Title: Replication termination factor 2 (B4DXL5), Homo sapiens

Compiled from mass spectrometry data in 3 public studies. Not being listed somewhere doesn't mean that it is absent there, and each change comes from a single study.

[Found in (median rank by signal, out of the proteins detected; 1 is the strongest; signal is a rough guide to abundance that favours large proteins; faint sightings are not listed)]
HMC3 cells  #1700 of 8200 (1 study)
T2 cells  #1900 of 4700 (1 study)
T24 cells  #2900 of 5700 (1 study)